## Dnaaf1 (Dynein axonemal assembly factor 1) in Rattus norvegicus

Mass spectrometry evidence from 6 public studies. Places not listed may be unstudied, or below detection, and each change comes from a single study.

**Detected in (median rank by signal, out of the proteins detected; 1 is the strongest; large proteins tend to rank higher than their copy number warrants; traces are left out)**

spermatids: rank 120 of 4200 (1 study)
spermatocytes: rank 180 of 4300 (1 study)
Sertoli cells: rank 660 of 4400 (1 study)
testis: rank 600 of 3000 (4 studies, 490 to 1100)
bronchoalveolar lavage fluid: rank 720 of 1100 (1 study)
kidney: rank 1800 of 2700 (1 study)

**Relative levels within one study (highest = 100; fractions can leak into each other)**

testis 100

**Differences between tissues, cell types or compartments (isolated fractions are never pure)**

testis vs liver, both fresh frozen [Rattus norvegicus]: quantified only in testis frozen (n=4)
testis vs kidney [Rattus norvegicus]: quantified only in testis (n=4)